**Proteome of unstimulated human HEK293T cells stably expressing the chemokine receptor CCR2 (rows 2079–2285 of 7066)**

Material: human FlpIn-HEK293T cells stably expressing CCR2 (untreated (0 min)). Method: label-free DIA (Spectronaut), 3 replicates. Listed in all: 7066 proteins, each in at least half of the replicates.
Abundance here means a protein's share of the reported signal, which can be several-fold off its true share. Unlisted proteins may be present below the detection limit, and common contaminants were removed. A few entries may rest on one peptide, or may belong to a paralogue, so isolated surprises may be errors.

2079. AGPS – Alkyldihydroxyacetonephosphate synthase, peroxisomal [O00116] | 46 ppm
2080. DHRS7B – Dehydrogenase/reductase SDR family member 7B [Q6IAN0] | 46 ppm
2081. PDCD10 – Programmed cell death protein 10 [Q9BUL8] | 46 ppm
2082. QTRT1 – Queuine tRNA-ribosyltransferase catalytic subunit 1 [Q9BXR0] | 46 ppm
2083. DCXR – L-xylulose reductase [Q7Z4W1] | 46 ppm
2084. USP7 – Ubiquitin carboxyl-terminal hydrolase 7 [Q93009] | 46 ppm
2085. SH3GL1 – Endophilin-A2 [Q99961] | 46 ppm
2086. ACYP1 – Acylphosphatase-1 [P07311] | 46 ppm
2087. PPIG – Peptidyl-prolyl cis-trans isomerase G [Q13427] | 46 ppm
2088. NOP16 – Nucleolar protein 16 [Q9Y3C1] | 46 ppm
2089. SGTB – Small glutamine-rich tetratricopeptide repeat-containing protein beta [Q96EQ0] | 46 ppm
2090. INF2 – Inverted formin-2 [Q27J81] | 46 ppm
2091. HBS1L – HBS1-like protein [Q9Y450] | 46 ppm
2092. COPS5 – COP9 signalosome complex subunit 5 [Q92905] | 46 ppm
2093. UFL1 – E3 UFM1-protein ligase 1 [O94874] | 46 ppm
2094. IFT27 – Intraflagellar transport protein 27 homolog [Q9BW83] | 46 ppm
2095. SNAP29 – Synaptosomal-associated protein 29 [O95721] | 46 ppm
2096. SNX17 – Sorting nexin-17 [Q15036] | 45 ppm
2097. MTX2 – Metaxin-2 [O75431] | 45 ppm
2098. LIMA1 – LIM domain and actin-binding protein 1 [Q9UHB6] | 45 ppm
2099. SLC30A1 – Proton-coupled zinc antiporter SLC30A1 [Q9Y6M5] | 45 ppm
2100. MMUT – Methylmalonyl-CoA mutase, mitochondrial [P22033] | 45 ppm
2101. GNPDA1 – Glucosamine-6-phosphate deaminase 1 [P46926] | 45 ppm
2102. DOHH – Deoxyhypusine hydroxylase [Q9BU89] | 45 ppm
2103. PPP1R10 – Serine/threonine-protein phosphatase 1 regulatory subunit 10 [Q96QC0] | 45 ppm
2104. CGGBP1 – CGG triplet repeat-binding protein 1 [Q9UFW8] | 45 ppm
2105. CDIPT – CDP-diacylglycerol--inositol 3-phosphatidyltransferase [O14735] | 45 ppm
2106. GTF3C4 – General transcription factor 3C polypeptide 4 [Q9UKN8] | 45 ppm
2107. NOC4L – Nucleolar complex protein 4 homolog [Q9BVI4] | 45 ppm
2108. RLIG1 – RNA ligase 1 [Q8N999] | 45 ppm
2109. TM9SF3 – Transmembrane 9 superfamily member 3 [Q9HD45] | 45 ppm
2110. MRPL11 – Large ribosomal subunit protein uL11m [Q9Y3B7] | 45 ppm
2111. PPWD1 – Peptidylprolyl isomerase domain and WD repeat-containing protein 1 [Q96BP3] | 45 ppm
2112. LNPK – Endoplasmic reticulum junction formation protein lunapark [Q9C0E8] | 45 ppm
2113. SRGAP2C – SLIT-ROBO Rho GTPase-activating protein 2C [P0DJJ0] | 45 ppm, detected in 2 of 3
2114. EXOSC8 – Exosome complex component RRP43 [Q96B26] | 45 ppm
2115. CSTF3 – Cleavage stimulation factor subunit 3 [Q12996] | 45 ppm
2116. F11R – Junctional adhesion molecule A [Q9Y624] | 45 ppm
2117. COX17 – Cytochrome c oxidase copper chaperone [Q14061] | 45 ppm
2118. ITGB6 – Integrin beta-6 [P18564] | 45 ppm
2119. MRI1 – Methylthioribose-1-phosphate isomerase [Q9BV20] | 45 ppm
2120. WBP2 – WW domain-binding protein 2 [Q969T9] | 45 ppm
2121. GSK3B – Glycogen synthase kinase-3 beta [P49841] | 45 ppm
2122. POLDIP2 – Polymerase delta-interacting protein 2 [Q9Y2S7] | 44 ppm
2123. MRPL44 – Large ribosomal subunit protein mL44 [Q9H9J2] | 44 ppm
2124. NDUFB4 – NADH dehydrogenase [ubiquinone] 1 beta subcomplex subunit 4 [O95168] | 44 ppm
2125. PRRC2B – Protein PRRC2B [Q5JSZ5] | 44 ppm
2126. CISD1 – CDGSH iron-sulfur domain-containing protein 1 [Q9NZ45] | 44 ppm
2127. TRIP6 – Thyroid receptor-interacting protein 6 [Q15654] | 44 ppm
2128. UNC119B – Protein unc-119 homolog B [A6NIH7] | 44 ppm
2129. NOL7 – U3 small nucleolar RNA-associated protein NOL7 [Q9UMY1] | 44 ppm
2130. SCAF4 – SR-related and CTD-associated factor 4 [O95104] | 44 ppm
2131. LRRC8C – Volume-regulated anion channel subunit LRRC8C [Q8TDW0] | 44 ppm
2132. APEH – Acylamino-acid-releasing enzyme [P13798] | 44 ppm
2133. DNAJC11 – DnaJ homolog subfamily C member 11 [Q9NVH1] | 44 ppm
2134. MEPCE – 7SK snRNA methylphosphate capping enzyme [Q7L2J0] | 44 ppm
2135. SMARCC2 – SWI/SNF complex subunit SMARCC2 [Q8TAQ2] | 44 ppm
2136. IFIT5 – Interferon-induced protein with tetratricopeptide repeats 5 [Q13325] | 44 ppm
2137. PWP1 – Periodic tryptophan protein 1 homolog [Q13610] | 44 ppm
2138. RHOT2 – Mitochondrial Rho GTPase 2 [Q8IXI1] | 44 ppm
2139. CWC27 – Spliceosome-associated protein CWC27 homolog [Q6UX04] | 44 ppm
2140. NELFCD – Negative elongation factor C/D [Q8IXH7] | 44 ppm
2141. PPP1R7 – Protein phosphatase 1 regulatory subunit 7 [Q15435] | 44 ppm
2142. BMS1 – Ribosome biogenesis protein BMS1 homolog [Q14692] | 44 ppm
2143. PSMD14 – 26S proteasome non-ATPase regulatory subunit 14 [O00487] | 44 ppm
2144. TIMM9 – Mitochondrial import inner membrane translocase subunit Tim9 [Q9Y5J7] | 44 ppm
2145. PRIM2 – DNA primase large subunit [P49643] | 44 ppm
2146. CRNKL1 – Crooked neck-like protein 1 [Q9BZJ0] | 44 ppm
2147. LRRFIP1 – Leucine-rich repeat flightless-interacting protein 1 [Q32MZ4] | 44 ppm
2148. EPS8L2 – Epidermal growth factor receptor kinase substrate 8-like protein 2 [Q9H6S3] | 44 ppm
2149. IKBIP – Inhibitor of nuclear factor kappa-B kinase-interacting protein [Q70UQ0] | 44 ppm
2150. GNA11 – Guanine nucleotide-binding protein subunit alpha-11 [P29992] | 44 ppm
2151. NDUFS4 – NADH dehydrogenase [ubiquinone] iron-sulfur protein 4, mitochondrial [O43181] | 44 ppm
2152. HAUS5 – HAUS augmin-like complex subunit 5 [O94927] | 44 ppm
2153. IRAK1 – Interleukin-1 receptor-associated kinase 1 [P51617] | 43 ppm
2154. STRN4 – Striatin-4 [Q9NRL3] | 43 ppm
2155. SLC39A14 – Metal cation symporter ZIP14 [Q15043] | 43 ppm
2156. UGGT1 – UDP-glucose:glycoprotein glucosyltransferase 1 [Q9NYU2] | 43 ppm
2157. LTN1 – E3 ubiquitin-protein ligase listerin [O94822] | 43 ppm
2158. MYO1B – Unconventional myosin-Ib [O43795] | 43 ppm
2159. TERF2IP – Telomeric repeat-binding factor 2-interacting protein 1 [Q9NYB0] | 43 ppm
2160. ARL6IP4 – ADP-ribosylation factor-like protein 6-interacting protein 4 [Q66PJ3] | 43 ppm
2161. PM20D2 – Xaa-Arg dipeptidase [Q8IYS1] | 43 ppm
2162. PMPCA – Mitochondrial-processing peptidase subunit alpha [Q10713] | 43 ppm
2163. BECN1 – Beclin-1 [Q14457] | 43 ppm
2164. CMBL – Carboxymethylenebutenolidase homolog [Q96DG6] | 43 ppm
2165. AFG2B – ATPase family gene 2 protein homolog B [Q9BVQ7] | 43 ppm
2166. HIBADH – 3-hydroxyisobutyrate dehydrogenase, mitochondrial [P31937] | 43 ppm
2167. MRPS18B – Small ribosomal subunit protein mS40 [Q9Y676] | 43 ppm
2168. NUP107 – Nuclear pore complex protein Nup107 [P57740] | 43 ppm
2169. KIF23 – Kinesin-like protein KIF23 [Q02241] | 43 ppm
2170. AKT2 – RAC-beta serine/threonine-protein kinase [P31751] | 43 ppm
2171. VPS45 – Vacuolar protein sorting-associated protein 45 [Q9NRW7] | 43 ppm
2172. UBE2Z – Ubiquitin-conjugating enzyme E2 Z [Q9H832] | 43 ppm
2173. LTV1 – Protein LTV1 homolog [Q96GA3] | 43 ppm
2174. NAA10 – N-alpha-acetyltransferase 10 [P41227] | 43 ppm
2175. IGF2R – Cation-independent mannose-6-phosphate receptor [P11717] | 43 ppm
2176. UCK2 – Uridine-cytidine kinase 2 [Q9BZX2] | 43 ppm
2177. DNAJC21 – DnaJ homolog subfamily C member 21 [Q5F1R6] | 43 ppm
2178. YRDC – Threonylcarbamoyl-AMP synthase [Q86U90] | 43 ppm
2179. GLMN – Glomulin [Q92990] | 43 ppm
2180. PLOD1 – Procollagen-lysine,2-oxoglutarate 5-dioxygenase 1 [Q02809] | 43 ppm
2181. MAP7D1 – MAP7 domain-containing protein 1 [Q3KQU3] | 43 ppm
2182. NUCB2 – Nucleobindin-2 [P80303] | 43 ppm
2183. TBCC – Tubulin-specific chaperone C [Q15814] | 42 ppm
2184. NELFA – Negative elongation factor A [Q9H3P2] | 42 ppm
2185. RFC3 – Replication factor C subunit 3 [P40938] | 42 ppm
2186. CCDC86 – Coiled-coil domain-containing protein 86 [Q9H6F5] | 42 ppm
2187. ATPAF1 – ATP synthase mitochondrial F1 complex assembly factor 1 [Q5TC12] | 42 ppm
2188. ARIH1 – E3 ubiquitin-protein ligase ARIH1 [Q9Y4X5] | 42 ppm
2189. MEAK7 – MTOR-associated protein MEAK7 [Q6P9B6] | 42 ppm
2190. KLC4 – Kinesin light chain 4 [Q9NSK0] | 42 ppm
2191. TMEM205 – Transmembrane protein 205 [Q6UW68] | 42 ppm
2192. SCAMP2 – Secretory carrier-associated membrane protein 2 [O15127] | 42 ppm
2193. PCNP – PEST proteolytic signal-containing nuclear protein [Q8WW12] | 42 ppm
2194. PPP6R3 – Serine/threonine-protein phosphatase 6 regulatory subunit 3 [Q5H9R7] | 42 ppm
2195. ATP6V0A1 – V-type proton ATPase 116 kDa subunit a 1 [Q93050] | 42 ppm
2196. SLC2A1 – Solute carrier family 2, facilitated glucose transporter member 1 [P11166] | 42 ppm
2197. MON2 – Protein MON2 homolog [Q7Z3U7] | 42 ppm
2198. BAG5 – BAG family molecular chaperone regulator 5 [Q9UL15] | 42 ppm
2199. NRBP1 – Nuclear receptor-binding protein [Q9UHY1] | 42 ppm
2200. DHCR7 – 7-dehydrocholesterol reductase [Q9UBM7] | 42 ppm
2201. ANKRD39 – Ankyrin repeat domain-containing protein 39 [Q53RE8] | 42 ppm
2202. EPN1 – Epsin-1 [Q9Y6I3] | 42 ppm
2203. ACAD9 – Complex I assembly factor ACAD9, mitochondrial [Q9H845] | 42 ppm
2204. FDXR – NADPH:adrenodoxin oxidoreductase, mitochondrial [P22570] | 42 ppm
2205. TRIP12 – E3 ubiquitin-protein ligase TRIP12 [Q14669] | 42 ppm
2206. SLFN11 – Schlafen family member 11 [Q7Z7L1] | 41 ppm
2207. TMED7 – Transmembrane emp24 domain-containing protein 7 [Q9Y3B3] | 41 ppm
2208. C1orf52 – UPF0690 protein C1orf52 [Q8N6N3] | 41 ppm
2209. PODXL – Podocalyxin [O00592] | 41 ppm
2210. ARHGAP21 – Rho GTPase-activating protein 21 [Q5T5U3] | 41 ppm
2211. PCM1 – Pericentriolar material 1 protein [Q15154] | 41 ppm
2212. FAM3C – Protein FAM3C [Q92520] | 41 ppm
2213. HGH1 – Protein HGH1 homolog [Q9BTY7] | 41 ppm
2214. CD276 – CD276 antigen [Q5ZPR3] | 41 ppm
2215. ELOVL5 – Very long chain fatty acid elongase 5 [Q9NYP7] | 41 ppm
2216. CCDC43 – Coiled-coil domain-containing protein 43 [Q96MW1] | 41 ppm
2217. PPP1R8 – Nuclear inhibitor of protein phosphatase 1 [Q12972] | 41 ppm
2218. EPB41 – Protein 4.1 [P11171] | 41 ppm
2219. ZNF703 – Zinc finger protein 703 [Q9H7S9] | 41 ppm
2220. GADD45GIP1 – Large ribosomal subunit protein mL64 [Q8TAE8] | 41 ppm
2221. RALA – Ras-related protein Ral-A [P11233] | 41 ppm
2222. NCLN – BOS complex subunit NCLN [Q969V3] | 41 ppm
2223. TMOD1 – Tropomodulin-1 [P28289] | 41 ppm
2224. LIG1 – DNA ligase 1 [P18858] | 41 ppm
2225. TLE3 – Transducin-like enhancer protein 3 [Q04726] | 41 ppm
2226. GNB1 – Guanine nucleotide-binding protein G(I)/G(S)/G(T) subunit beta-1 [P62873] | 41 ppm
2227. NDUFAF4 – NADH dehydrogenase [ubiquinone] 1 alpha subcomplex assembly factor 4 [Q9P032] | 41 ppm
2228. ABCB10 – ATP-binding cassette sub-family B member 10, mitochondrial [Q9NRK6] | 41 ppm
2229. NOP53 – Ribosome biogenesis protein NOP53 [Q9NZM5] | 41 ppm
2230. METTL1 – tRNA (guanine-N(7)-)-methyltransferase [Q9UBP6] | 41 ppm
2231. CTR9 – RNA polymerase-associated protein CTR9 homolog [Q6PD62] | 41 ppm
2232. VPS28 – Vacuolar protein sorting-associated protein 28 homolog [Q9UK41] | 41 ppm
2233. MFAP1 – Microfibrillar-associated protein 1 [P55081] | 41 ppm
2234. PITPNA – Phosphatidylinositol transfer protein alpha isoform [Q00169] | 40 ppm
2235. YLPM1 – YLP motif-containing protein 1 [P49750] | 40 ppm
2236. GSTK1 – Glutathione S-transferase kappa 1 [Q9Y2Q3] | 40 ppm
2237. TMEM256 – Transmembrane protein 256 [Q8N2U0] | 40 ppm
2238. TRMT2A – tRNA (uracil-5-)-methyltransferase homolog A [Q8IZ69] | 40 ppm
2239. DUSP3 – Dual specificity protein phosphatase 3 [P51452] | 40 ppm
2240. DHX36 – ATP-dependent DNA/RNA helicase DHX36 [Q9H2U1] | 40 ppm
2241. C11orf54 – Ester hydrolase C11orf54 [Q9H0W9] | 40 ppm
2242. PREB – Guanine nucleotide-exchange factor SEC12 [Q9HCU5] | 40 ppm
2243. IAH1 – Isoamyl acetate-hydrolyzing esterase 1 homolog [Q2TAA2] | 40 ppm
2244. KRR1 – KRR1 small subunit processome component homolog [Q13601] | 40 ppm
2245. TMED4 – Transmembrane emp24 domain-containing protein 4 [Q7Z7H5] | 40 ppm
2246. IDH3B – Isocitrate dehydrogenase [NAD] subunit beta, mitochondrial [O43837] | 40 ppm
2247. EPS15 – Epidermal growth factor receptor substrate 15 [P42566] | 40 ppm
2248. PRIM1 – DNA primase small subunit [P49642] | 40 ppm
2249. NAA25 – N-alpha-acetyltransferase 25, NatB auxiliary subunit [Q14CX7] | 40 ppm
2250. NUP188 – Nucleoporin NUP188 [Q5SRE5] | 40 ppm
2251. CDC34 – Ubiquitin-conjugating enzyme E2 R1 [P49427] | 40 ppm
2252. MAPK14 – Mitogen-activated protein kinase 14 [Q16539] | 40 ppm
2253. STK25 – Serine/threonine-protein kinase 25 [O00506] | 40 ppm
2254. UGDH – UDP-glucose 6-dehydrogenase [O60701] | 40 ppm
2255. WBP11 – WW domain-binding protein 11 [Q9Y2W2] | 40 ppm
2256. FKBPL – FK506-binding protein-like [Q9UIM3] | 40 ppm
2257. NKRF – NF-kappa-B-repressing factor [O15226] | 39 ppm
2258. DNAJC3 – DnaJ homolog subfamily C member 3 [Q13217] | 39 ppm
2259. NRF1 – Nuclear respiratory factor 1 [Q16656] | 39 ppm
2260. NOL6 – Nucleolar protein 6 [Q9H6R4] | 39 ppm
2261. TBC1D4 – TBC1 domain family member 4 [O60343] | 39 ppm
2262. SAMHD1 – Deoxynucleoside triphosphate triphosphohydrolase SAMHD1 [Q9Y3Z3] | 39 ppm
2263. HDHD5 – Haloacid dehalogenase-like hydrolase domain-containing 5 [Q9BXW7] | 39 ppm
2264. IMP3 – U3 small nucleolar ribonucleoprotein protein IMP3 [Q9NV31] | 39 ppm
2265. MESD – LRP chaperone MESD [Q14696] | 39 ppm
2266. FTL – Ferritin light chain [P02792] | 39 ppm
2267. WTAP – Pre-mRNA-splicing regulator WTAP [Q15007] | 39 ppm
2268. KGD4 – Alpha-ketoglutarate dehydrogenase component 4 [P82909] | 39 ppm
2269. ARMT1 – Damage-control phosphatase ARMT1 [Q9H993] | 39 ppm
2270. CDC16 – Cell division cycle protein 16 homolog [Q13042] | 39 ppm
2271. PLOD3 – Multifunctional procollagen lysine hydroxylase and glycosyltransferase LH3 [O60568] | 39 ppm
2272. SCAMP1 – Secretory carrier-associated membrane protein 1 [O15126] | 39 ppm
2273. FMR1 – Fragile X messenger ribonucleoprotein 1 [Q06787] | 39 ppm
2274. MAP1S – Microtubule-associated protein 1S [Q66K74] | 39 ppm
2275. UAP1 – UDP-N-acetylhexosamine pyrophosphorylase [Q16222] | 39 ppm
2276. SSNA1 – Microtubule nucleation factor SSNA1 [O43805] | 39 ppm
2277. POLR2E – DNA-directed RNA polymerases I, II, and III subunit RPABC1 [P19388] | 39 ppm
2278. TBC1D13 – TBC1 domain family member 13 [Q9NVG8] | 39 ppm
2279. ATG7 – Ubiquitin-like modifier-activating enzyme ATG7 [O95352] | 39 ppm
2280. UBE2G1 – Ubiquitin-conjugating enzyme E2 G1 [P62253] | 39 ppm
2281. KPNA1 – Importin subunit alpha-5 [P52294] | 39 ppm
2282. ADO – 2-aminoethanethiol dioxygenase [Q96SZ5] | 39 ppm
2283. LLPH – Protein LLP homolog [Q9BRT6] | 39 ppm
2284. ACBD7 – Acyl-CoA-binding domain-containing protein 7 [Q8N6N7] | 39 ppm
2285. RAP1GDS1 – Rap1 GTPase-GDP dissociation stimulator 1 [P52306] | 39 ppm